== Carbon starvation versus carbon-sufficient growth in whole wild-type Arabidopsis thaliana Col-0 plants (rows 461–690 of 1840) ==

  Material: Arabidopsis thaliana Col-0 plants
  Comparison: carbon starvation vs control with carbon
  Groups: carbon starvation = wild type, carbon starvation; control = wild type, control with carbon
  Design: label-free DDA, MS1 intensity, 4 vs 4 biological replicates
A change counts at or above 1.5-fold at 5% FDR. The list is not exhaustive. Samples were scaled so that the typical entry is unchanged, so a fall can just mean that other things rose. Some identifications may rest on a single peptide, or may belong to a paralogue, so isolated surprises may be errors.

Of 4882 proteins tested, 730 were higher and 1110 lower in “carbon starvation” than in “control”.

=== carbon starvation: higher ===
Guanosine deaminase (GSDA) [Q94BU8]: 2.7-fold, 4/4 agree; Peptide N-acetyl-beta-D-glucosaminyl asparaginase amidase A N-terminal domain-containing protein (At3g14920) [AT3G14920]: 2.7-fold, 4/4 agree; Defensin-like protein 2 (PDF2.2) [Q39182]: 2.7-fold, 4/4 agree; Fasciclin-like arabinogalactan protein 9 (FLA9) [Q9ZWA8]: 2.7-fold, 4/4 agree; Gamma-glutamyl peptidase 3 (GGP3) [Q9M0A5]: 2.6-fold, 4/4 agree; Sialidase domain-containing protein (At5g57700) [AT5G57700]: 2.6-fold, 4/4 agree; Pheophorbide a oxygenase, chloroplastic (PAO) [Q9FYC2]: 2.6-fold, 4/4 agree; Nudix hydrolase 14, chloroplastic (NUDT14) [Q9SZ63]: 2.6-fold, 4/4 agree; Carbon-sulfur lyase (At5g16940) [AT5G16940]: 2.6-fold, 4/4 agree; 4-hydroxy-tetrahydrodipicolinate synthase 1, chloroplastic (DHDPS1) [Q9LZX6]: 2.6-fold, 4/4 agree.
Uncharacterized protein (At5g19860) [AT5G19860]: 2.6-fold, 4/4 agree; Serine--glyoxylate aminotransferase (AGT1) [Q56YA5]: 2.6-fold, 4/4 agree; UDP-glycosyltransferase 85A5 (UGT85A5) [Q9LMF0]: 2.6-fold, 4/4 agree; Uncharacterized protein (At4g15790) [AT4G15790]: 2.6-fold, 4/4 agree; Gibberellin-regulated protein 14 (GASA14) [Q9LFR3]: 2.6-fold, 4/4 agree; Fructose-1,6-bisphosphatase, cytosolic (CYFBP) [Q9MA79]: 2.6-fold, 4/4 agree; Phosphoinositide phosphatase SAC6 (SAC6) [Q7X911]: 2.6-fold, 4/4 agree; Defensin-like protein 196 (ATTI4) [Q8RYE7]: 2.5-fold, 4/4 agree; Alanine--glyoxylate aminotransferase 2 homolog 1, mitochondrial (AGT2) [Q940M2]: 2.5-fold, 4/4 agree; Late embryogenesis abundant protein At1g64065 (At1g64065) [Q6DST1]: 2.5-fold, 4/4 agree.
Dihydropyrimidine dehydrogenase (NADP(+)), chloroplastic (PYD1) [Q9LVI9]: 2.5-fold, 4/4 agree; Sorbitol dehydrogenase (SDH) [Q9FJ95]: 2.5-fold, 4/4 agree; Prolyl carboxypeptidase like protein (At4g36195) [AT4G36195]: 2.5-fold, 4/4 agree; Heme oxygenase 1, chloroplastic (HO1) [O48782]: 2.5-fold, 4/4 agree; T7N9.21 (At1g27150) [AT1G27150]: 2.5-fold, 4/4 agree; Polygalacturonase Clade F 8 (At3g57790) [AT3G57790]: 2.5-fold, 4/4 agree; Methyl-CpG-binding domain-containing protein 10 (MBD10) [Q9XI36]: 2.5-fold, 4/4 agree; Alpha-mannosidase At3g26720 (At3g26720) [P94078]: 2.5-fold, 4/4 agree; CBS domain-containing protein CBSX3, mitochondrial (CBSX3) [Q9LEV3]: 2.5-fold, 4/4 agree; F7H2.13 protein (At1g15790) [AT1G15790]: 2.5-fold, 4/4 agree.
Syntaxin-61 (SYP61) [Q946Y7]: 2.5-fold, 4/4 agree; AT5g26280/T19G15_130 (At5g26280) [AT5G26280]: 2.5-fold, 4/4 agree; Uncharacterized protein At3g61260 (At3g61260) [Q9M2D8]: 2.5-fold, 4/4 agree; Beta-fructofuranosidase, insoluble isoenzyme CWINV1 (CWINV1) [Q43866]: 2.5-fold, 4/4 agree; Ankyrin repeat domain-containing protein, chloroplastic (AKRP) [Q05753]: 2.5-fold, 4/4 agree; Beta-hexosaminidase 1 (HEXO1) [A7WM73]: 2.5-fold, 4/4 agree; Pectinesterase inhibitor 7 (PMEI7) [Q9SB37]: 2.5-fold, 4/4 agree; Serine carboxypeptidase-like 29 (SCPL29) [Q949Q7]: 2.5-fold, 4/4 agree; Formin-like protein 2 (FH2) [O22824]: 2.4-fold, 4/4 agree; HYPOXIA RESPONSE UNKNOWN PROTEIN 54 (At4g27450) [AT4G27450]: 2.4-fold, 4/4 agree.
Myrosinase 1 (TGG1) [P37702]: 2.4-fold, 4/4 agree; Plasma membrane-associated cation-binding protein 2 (PCAP2) [Q9LU05]: 2.4-fold, 4/4 agree; Cytosolic IMP-GMP specific 5-nucleotidase, putative (At1g75210) [AT1G75210]: 2.4-fold, 4/4 agree; Peptidyl-prolyl cis-trans isomerase CYP18-2 (CYP18-2) [Q9SIH1]: 2.4-fold, 4/4 agree; FAD/NAD(P)-binding oxidoreductase family protein (At1g57770) [AT1G57770]: 2.4-fold, 4/4 agree; Cytosolic calcium-binding protein 1 (CCaP1) [Q9SXE9]: 2.4-fold, 4/4 agree; RAN GTPase-activating protein 1 (RANGAP1) [Q9LE82]: 2.4-fold, 4/4 agree; Uridine kinase-like protein 3 (UKL3) [Q8VYB2]: 2.4-fold, 4/4 agree; Acyl-coenzyme A oxidase 4, peroxisomal (ACX4) [Q96329]: 2.4-fold, 4/4 agree; Cell division control protein 48 homolog E (CDC48E) [Q9LZF6]: 2.4-fold, 4/4 agree.
Peroxidase 39 (PER39) [Q9SUT2]: 2.4-fold, 4/4 agree; Flavin-containing monooxygenase FMO GS-OX-like 4 (At1g62600) [Q94BV5]: 2.4-fold, 4/4 agree; Glucan endo-1,3-beta-glucosidase 5 (At4g31140) [Q9M088]: 2.4-fold, 4/4 agree; Aquaporin PIP1-3 (PIP1-3) [Q08733]: 2.3-fold, 4/4 agree; Cyclase-like protein 1 (CYCLASE1) [Q93V74]: 2.3-fold, 4/4 agree; Bifunctional purple acid phosphatase 26 (PAP26) [Q949Y3]: 2.3-fold, 4/4 agree; Probable glucan endo-1,3-beta-glucosidase At4g16260 (At4g16260) [Q8VZJ2]: 2.3-fold, 4/4 agree; Probable alpha-mannosidase At5g13980 (At5g13980) [Q8LPJ3]: 2.3-fold, 4/4 agree; Mannosylglycoprotein endo-beta-mannosidase (EBM) [Q75W54]: 2.3-fold, 4/4 agree; Alpha-galactosidase 1 (AGAL1) [Q9FT97]: 2.3-fold, 4/4 agree.
Zinc finger BED domain-containing protein DAYSLEEPER (HAT) [Q9M2N5]: 2.3-fold, 4/4 agree; Formate dehydrogenase, chloroplastic/mitochondrial (FDH1) [Q9S7E4]: 2.3-fold, 4/4 agree; Starch synthase 3, chloroplastic/amyloplastic (SS3) [F4IAG2]: 2.3-fold, 4/4 agree; Acyl-CoA N-acyltransferases (NAT) superfamily protein (At1g21770) [AT1G21770]: 2.3-fold, 4/4 agree; Uncharacterized protein (At1g14210) [AT1G14210]: 2.3-fold, 4/4 agree; Aquaporin PIP2-1 (PIP2-1) [P43286]: 2.3-fold, 4/4 agree; xylem bark cysteine peptidase 3 (AT1G09850.1): 2.3-fold, 4/4 agree; Beta-fructofuranosidase, insoluble isoenzyme CWINV6 (CWINV6) [Q8W4S6]: 2.3-fold, 4/4 agree; Uncharacterized GPI-anchored protein At1g61900 (At1g61900) [Q8GUI4]: 2.3-fold, 4/4 agree; Glycine-rich protein 3 short isoform (GRP3S) [Q9ZSJ6]: 2.3-fold, 4/4 agree.
Gamma-aminobutyrate transaminase POP2, mitochondrial (POP2) [Q94CE5]: 2.3-fold, 4/4 agree; Monolignol oxidoreductase AtBBE-like 13 (At1g30760) [Q93ZA3]: 2.2-fold, 4/4 agree; Uncharacterized protein (At5g64250) [AT5G64250]: 2.2-fold, 4/4 agree; DUF538 family protein (At3g07470) [AT3G07470]: 2.2-fold, 4/4 agree; 50S ribosomal protein L34 (At1g29040) [AT1G29040]: 2.2-fold, 4/4 agree; Glutathione S-transferase F6 (GSTF6) [P42760]: 2.2-fold, 4/4 agree; Protein MET1, chloroplastic (MET1) [Q94BS2]: 2.2-fold, 4/4 agree; Thiamine pyrophosphokinase 1 (TPK1) [B9DGU7]: 2.2-fold, 4/4 agree; Chromatin structure-remodeling complex protein SYD (SYD) [F4IHS2]: 2.2-fold, 4/4 agree; Purple acid phosphatase 4 (PAP4) [Q8VYU7]: 2.2-fold, 4/4 agree.
Probable choline kinase 2 (At1g74320) [Q8L518]: 2.2-fold, 4/4 agree; Putative F-box protein At1g70380 (At1g70380) [O64598]: 2.2-fold, 4/4 agree; Peptidyl-prolyl cis-trans isomerase FKBP16-4, chloroplastic (FKBP16-4) [Q9SR70]: 2.2-fold, 4/4 agree; AT5G05480.1: 2.2-fold, 4/4 agree; Peroxidase 42 (PER42) [Q9SB81]: 2.2-fold, 3/3 agree; 5'-3' exoribonuclease 4 (XRN4) [Q9FQ04]: 2.2-fold, 4/4 agree; Patellin-1 (PATL1) [Q56WK6]: 2.2-fold, 4/4 agree; Gamma carbonic anhydrase-like 2, mitochondrial (GAMMACAL2) [Q9SMN1]: 2.2-fold, 4/4 agree; Probable cinnamyl alcohol dehydrogenase 1 (CAD1) [Q9CAI3]: 2.2-fold, 4/4 agree; Phytyl ester synthase 1, chloroplastic (PES1) [Q9ZVN2]: 2.2-fold, 4/4 agree.
Probable hydroxyacylglutathione hydrolase 2, chloroplastic (GLX2-4) [Q8LDW8]: 2.2-fold, 4/4 agree; Cytosolic calcium-binding protein 2 (CCaP2) [O65370]: 2.2-fold, 4/4 agree; F-box protein MAX2 (MAX2) [Q9SIM9]: 2.2-fold, 4/4 agree; Plasma membrane-associated cation-binding protein 1 (PCAP1) [Q96262]: 2.2-fold, 4/4 agree; Pectin acetylesterase 5 (PAE5) [Q9SR22]: 2.2-fold, 4/4 agree; Probable cysteine protease RD21B (RD21B) [Q9FMH8]: 2.1-fold, 4/4 agree; Uncharacterized protein (At4g29700) [AT4G29700]: 2.1-fold, 4/4 agree; Alpha-galactosidase 3 (AGAL3) [Q8VXZ7]: 2.1-fold, 4/4 agree; Aquaporin TIP1-2 (TIP1-2) [Q41963]: 2.1-fold, 4/4 agree; Cytochrome P450 81F4 (CYP81F4) [Q9SZU1]: 2.1-fold, 4/4 agree.
E3 ubiquitin-protein ligase CCNB1IP1 homolog (HEI10) [F4HRI2]: 2.1-fold, 4/4 agree; Glutathione hydrolase 3 (GGT3) [Q9M0G0]: 2.1-fold, 4/4 agree; Histone-lysine N-methyltransferase ATXR3 (ATXR3) [O23372]: 2.1-fold, 4/4 agree; Auxin-induced in root cultures protein 12 (AIR12) [Q94BT2]: 2.1-fold, 4/4 agree; (thale cress) hypothetical protein (At1g72230) [AT1G72230]: 2.1-fold, 4/4 agree; Serine carboxypeptidase-like 50 (SCPL50) [Q9M9Q6]: 2.1-fold, 4/4 agree; Abscisic-aldehyde oxidase (AAO3) [Q7G9P4]: 2.1-fold, 4/4 agree; D-2-hydroxyglutarate dehydrogenase, mitochondrial (D2HGDH) [O23240]: 2.1-fold, 4/4 agree; Catalase-1 (CAT1) [Q96528]: 2.1-fold, 4/4 agree; Heparanase-like protein 3 (At5g34940) [Q9FZP1]: 2.1-fold, 4/4 agree.
Uncharacterized protein (At1g02816) [AT1G02816]: 2.1-fold, 4/4 agree; Carotenoid cleavage dioxygenase 8, chloroplastic (CCD8) [Q8VY26]: 2.1-fold, 4/4 agree; Peroxidase 17 (PER17) [Q9SJZ2]: 2.1-fold, 4/4 agree; Plant intracellular Ras-group-related LRR protein 4 (PIRL4) [Q9SVW8]: 2.1-fold, 4/4 agree; Thioredoxin H5 (TRX5) [Q39241]: 2.1-fold, 4/4 agree.

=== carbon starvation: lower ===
At4g24330 (At4g24330) [AT4G24330]: 4-fold, 4/4 agree; 7-dehydrocholesterol reductase (DWF5) [Q9LDU6]: 4-fold, 4/4 agree; Chaperone protein dnaJ 3 (ATJ3) [Q94AW8]: 4-fold, 4/4 agree; ATPase GET3B (GET3B) [A1L4Y1]: 4-fold, 4/4 agree; Vacuolar cation/proton exchanger 1 (CAX1) [Q39253]: 3.9-fold, 3/3 agree; EMBRYO DEFECTIVE 140 (At4g24270) [AT4G24270]: 3.9-fold, 3/3 agree; ADP,ATP carrier protein 2, chloroplastic (AATP2) [P92935]: 3.9-fold, 4/4 agree; Uncharacterized protein At1g76010 (At1g76010) [AT1G76010]: 3.9-fold, 4/4 agree; ABC transporter F family member 1 (ABCF1) [Q9FJH6]: 3.9-fold, 4/4 agree; Translation machinery-associated protein 22 (At5g11900) [AT5G11900]: 3.9-fold, 3/3 agree; Calcium-transporting ATPase 4, endoplasmic reticulum-type (ECA4) [Q9XES1]: 3.9-fold, 4/4 agree; Uncharacterized protein At4g02480 (At4g02480) [AT4G02480]: 3.8-fold, 4/4 agree; Protein ILITYHIA (ILA) [F4I893]: 3.8-fold, 4/4 agree; 4-coumarate--CoA ligase 1 (4CL1) [Q42524]: 3.8-fold, 4/4 agree; Phenylalanine ammonia-lyase 2 (PAL2) [P45724]: 3.8-fold, 4/4 agree; (thale cress) hypothetical protein (At3g53980) [AT3G53980]: 3.8-fold, 3/3 agree; Nitrate reductase [NADH] 2 (NIA2) [P11035]: 3.8-fold, 4/4 agree; Phosphoinositide phosphatase SAC7 (SAC7) [Q9C5G5]: 3.8-fold, 4/4 agree; Delta-1-pyrroline-5-carboxylate synthase B (P5CSB) [P54888]: 3.8-fold, 4/4 agree; Transducin/WD40-2 Protien (At5g24710) [AT5G24710]: 3.8-fold, 4/4 agree; ZUOTIN-RELATED FACTOR 1b, gonidialess A/Zuotin related factor A2, gonidialess A/Zuotin related factor A1 (At5g06110) [AT5G06110]: 3.8-fold, 4/4 agree.
Tetrapyrrole-binding protein, chloroplastic (GUN4) [Q9LX31]: 3.8-fold, 4/4 agree; Stearoyl-[acyl-carrier-protein] 9-desaturase 1, chloroplastic (S-ACP-DES1) [Q9LF04]: 3.7-fold, 4/4 agree; AT5g42220/K5J14_2 (At5g42220) [AT5G42220]: 3.7-fold, 4/4 agree; DNA-directed RNA polymerase subunit beta' (rpoC1) [P56763]: 3.7-fold, 4/4 agree; Protein CLMP1 (CLMP1) [O48802]: 3.7-fold, 4/4 agree; plastid transcriptionally active 18 (AT2G32180.1): 3.7-fold, 4/4 agree; Eukaryotic translation initiation factor 4B3 (EIF4B3) [Q9SZP8]: 3.7-fold, 4/4 agree; AT1G20220.1: 3.7-fold, 4/4 agree; Cytochrome P450 83B1 (CYP83B1) [O65782]: 3.7-fold, 4/4 agree; Protein DCL homolog, chloroplastic (DCL) [Q9C642]: 3.7-fold, 2/2 agree; Protein MOR1 (MOR1) [Q94FN2]: 3.7-fold, 4/4 agree; CDGSH iron-sulfur domain-containing protein NEET (NEET) [Q9FLI7]: 3.6-fold, 4/4 agree; Transmembrane 9 superfamily member 8 (TMN8) [F4KIB2]: 3.6-fold, 4/4 agree; 24-methylenesterol C-methyltransferase 2 (SMT2) [Q39227]: 3.6-fold, 4/4 agree; Protein REGULATOR OF FATTY ACID COMPOSITION 3, chloroplastic (RFC3) [Q948R9]: 3.6-fold, 4/4 agree; DUF4057 domain-containing protein (At4g39860) [AT4G39860]: 3.6-fold, 4/4 agree; Protein PEP-RELATED DEVELOPMENT ARRESTED 1, chloroplastic (PRDA1) [Q1H5E9]: 3.6-fold, 4/4 agree; AT5G54760.3: 3.6-fold, 4/4 agree; Phospho-2-dehydro-3-deoxyheptonate aldolase 1, chloroplastic (DHS1) [P29976]: 3.6-fold, 4/4 agree; Translocase of chloroplast 34, chloroplastic (TOC34) [Q38906]: 3.6-fold, 4/4 agree; Expressed protein (At2g33845) [AT2G33845]: 3.6-fold, 4/4 agree.
ABC transporter F family member 4 (ABCF4) [Q9M1H3]: 3.6-fold, 4/4 agree; YlmG homolog protein 1-1, chloroplastic (YLMG1-1) [Q9SRS3]: 3.5-fold, 4/4 agree; Eukaryotic translation initiation factor isoform 4G-2 (EIF(ISO)4G2) [O82233]: 3.5-fold, 4/4 agree; Thioredoxin-like protein CDSP32, chloroplastic (CDSP32) [Q9SGS4]: 3.5-fold, 4/4 agree; PHD finger-containing protein 1 (PHD1) [B3H578]: 3.5-fold, 2/2 agree; spliceosome-associated protein 130 a, Arabidopsis thaliana spliceosome-associated protein 130 a (AT3G55200.1): 3.5-fold, 4/4 agree; Cytochrome P450 71B26 (CYP71B26) [Q9LTL0]: 3.5-fold, 2/2 agree; YTH domain-containing protein ECT2 (ECT2) [Q9LJE5]: 3.5-fold, 4/4 agree; Probable pre-mRNA-splicing factor ATP-dependent RNA helicase DEAH3 (At2g47250) [O22899]: 3.5-fold, 4/4 agree; DJ-1 protein homolog F (DJ1F) [Q9M1G8]: 3.5-fold, 4/4 agree; AT3G07090 protein (At3g07090) [AT3G07090]: 3.5-fold, 4/4 agree; Coiled-coil domain-containing protein (At1g16210) [AT1G16210]: 3.4-fold, 4/4 agree; ARM repeat superfamily protein (At1g26170) [AT1G26170]: 3.4-fold, 4/4 agree; AT5G43960.1: 3.4-fold, 4/4 agree; Long chain acyl-CoA synthetase 1 (LACS1) [O22898]: 3.4-fold, 4/4 agree; Tetrapyrrole methylase domain-containing protein (At1g45110) [AT1G45110]: 3.4-fold, 2/2 agree; Uncharacterized protein (At5g28740) [AT5G28740]: 3.4-fold, 4/4 agree; Indole glucosinolate O-methyltransferase 4 (IGMT4) [Q9LPU8]: 3.4-fold, 4/4 agree; Phosphoethanolamine N-methyltransferase 1 (NMT1) [Q9FR44]: 3.4-fold, 4/4 agree; Probable ADP-ribosylation factor GTPase-activating protein AGD6 (AGD6) [Q9M354]: 3.4-fold, 4/4 agree; RGG repeats nuclear RNA binding protein C (RGGC) [Q9LVT8]: 3.4-fold, 4/4 agree.
AT5G54370.1: 3.4-fold, 4/4 agree; Glutamate synthase 1 [NADH], chloroplastic (GLT1) [Q9LV03]: 3.3-fold, 4/4 agree; Probable small nuclear ribonucleoprotein F (At4g30220) [Q9SUM2]: 3.3-fold, 4/4 agree; 2-(3-amino-3-carboxypropyl)histidine synthase subunit 2 (At3g59630) [AT3G59630]: 3.3-fold, 4/4 agree; Cellulose synthase-like protein E1 (CSLE1) [Q8VZK9]: 3.3-fold, 4/4 agree; Outer envelope pore protein 37, chloroplastic (OEP37) [O80565]: 3.3-fold, 4/4 agree; Magnesium-chelatase subunit ChlD, chloroplastic (CHLD) [Q9SJE1]: 3.3-fold, 4/4 agree; Pentatricopeptide repeat-containing protein At5g09450, mitochondrial (At5g09450) [Q94B59]: 3.3-fold, 3/3 agree; Eukaryotic translation initiation factor 4B2 (EIF4B2) [Q9SAD7]: 3.3-fold, 4/4 agree; 2-oxoglutarate (2OG) and Fe(II)-dependent oxygenase superfamily protein (At1g52810) [AT1G52810]: 3.3-fold, 4/4 agree; DNA-directed RNA polymerase subunit beta'' (rpoC2) [P56764]: 3.3-fold, 4/4 agree; Acetolactate synthase small subunit 2, chloroplastic (AHASS2) [Q9FFF4]: 3.3-fold, 4/4 agree; GBF-interacting protein 1 N-terminal domain-containing protein (At1g29370) [AT1G29370]: 3.3-fold, 4/4 agree; Probable chalcone--flavanone isomerase 3 (CHI3) [Q8VZW3]: 3.3-fold, 4/4 agree; CRS2-associated factor 1, chloroplastic (At2g20020) [Q9SL79]: 3.3-fold, 4/4 agree; AP-3 complex subunit mu (AP3M) [F4I562]: 3.3-fold, 2/2 agree; Protein SPIRAL1 (SPR1) [Q9SJW3]: 3.3-fold, 4/4 agree; Ribosome biogenesis protein NOP53 (At2g40430) [O22892]: 3.3-fold, 2/2 agree; Peptidyl-prolyl cis-trans isomerase FKBP53 (FKBP53) [Q93ZG9]: 3.3-fold, 3/3 agree; Galactolipid galactosyltransferase SFR2, chloroplastic (SFR2) [Q93Y07]: 3.3-fold, 4/4 agree; DNA topoisomerase (At4g31210) [AT4G31210]: 3.2-fold, 3/3 agree.
Nucleosome assembly protein 1;1 (NAP1;1) [Q9SZI2]: 3.2-fold, 4/4 agree; PLASTID TRANSCRIPTIONALLY ACTIVE protein 6, chloroplastic (PTAC6) [Q9XI19]: 3.2-fold, 4/4 agree; SMALLER WITH VARIABLE BRANCHES (At1g56580) [AT1G56580]: 3.2-fold, 4/4 agree; At4g01860 (At4g01860) [AT4G01860]: 3.2-fold, 4/4 agree; Nucleolin 1 (NUCL1) [Q9FVQ1]: 3.2-fold, 4/4 agree; Translation initiation factor eIF2B subunit epsilon (At2g34970) [AT2G34970]: 3.2-fold, 4/4 agree; (thale cress) hypothetical protein (At5g53330) [AT5G53330]: 3.1-fold, 4/4 agree; Probable plastid-lipid-associated protein 8, chloroplastic (PAP8) [Q941D3]: 3.1-fold, 4/4 agree; Signal peptidase complex catalytic subunit SEC11 (At1g52600) [AT1G52600]: 3.1-fold, 4/4 agree; DEAD-box ATP-dependent RNA helicase 26 (RH26) [Q9FNM7]: 3.1-fold, 4/4 agree; Dimethylallyl, adenosine tRNA methylthiotransferase (At1g62780) [AT1G62780]: 3.1-fold, 4/4 agree; Thylakoid lumenal protein TL20.3, chloroplastic (TL20.3) [Q8H1Q1]: 3.1-fold, 4/4 agree; DNA-directed RNA polymerase I subunit 2 (NRPA2) [F4I366]: 3.1-fold, 2/2 agree; Receptor-like protein kinase FERONIA (FER) [Q9SCZ4]: 3.1-fold, 4/4 agree; At1g42440/F7F22_7 (At1g42440) [AT1G42440]: 3.1-fold, 4/4 agree; Acetolactate synthase, chloroplastic (ALS) [P17597]: 3.1-fold, 4/4 agree; Squalene synthase 1 (SQS1) [P53799]: 3.1-fold, 3/3 agree; DUF1995 domain protein, putative (DUF1995) (At5g27560) [AT5G27560]: 3.1-fold, 4/4 agree; 1-aminocyclopropane-1-carboxylate oxidase 5 (At1g77330) [Q0WPW4]: 3.1-fold, 4/4 agree; Transcription elongation factor SPT6 homolog (SPT6) [A8MS85]: 3.1-fold, 4/4 agree; Nuclear transport factor 2 (NTF2) family protein with RNA binding (RRM-RBD-RNP motifs) domain (At2g03640) [AT2G03640]: 3.1-fold, 4/4 agree.
Protein ASPARTIC PROTEASE IN GUARD CELL 1 (ASPG1) [Q9LS40]: 3-fold, 4/4 agree; Elongation factor 1-alpha (At1g07940) [AT1G07940]: 3-fold, 4/4 agree; Pentatricopeptide repeat-containing protein At1g74850, chloroplastic (PTAC2) [Q9S7Q2]: 3-fold, 4/4 agree; Mitochondrial import inner membrane translocase subunit TIM23-2 (TIM23-2) [Q38820]: 3-fold, 4/4 agree; Uncharacterized protein (At1g69250) [AT1G69250]: 3-fold, 4/4 agree; Glucose-6-phosphate 1-dehydrogenase 3, chloroplastic (G6PD3) [Q8L743]: 3-fold, 3/3 agree; DNA-binding enhancer protein-like protein (At3g06610) [AT3G06610]: 3-fold, 4/4 agree; plastid transcriptionally active 17 (At1g80480) [AT1G80480]: 3-fold, 4/4 agree; High mobility group B protein 2 (HMGB2) [O49596]: 3-fold, 3/3 agree; Conserved oligomeric Golgi complex subunit 8 (COG8) [Q84K25]: 3-fold, 4/4 agree.